Title: TMEM14-domain-containing protein (orf19.13695) in Candida albicans

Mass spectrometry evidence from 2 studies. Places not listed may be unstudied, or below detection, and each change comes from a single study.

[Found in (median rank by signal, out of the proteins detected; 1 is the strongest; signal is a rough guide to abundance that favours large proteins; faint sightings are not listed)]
  cultured cells [#2200 of 3300 (1 study)]
  bone marrow-derived macrophages (Mus musculus with Candida albicans) [#5500 of 9300 (1 study)]

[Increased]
  Candida albicans SC5314 cells | Lee medium vs YNB minimal medium | 2.5× (n=4)
  Candida albicans SC5314 cells | Spider medium vs YNB minimal medium | 2.8× (n=4)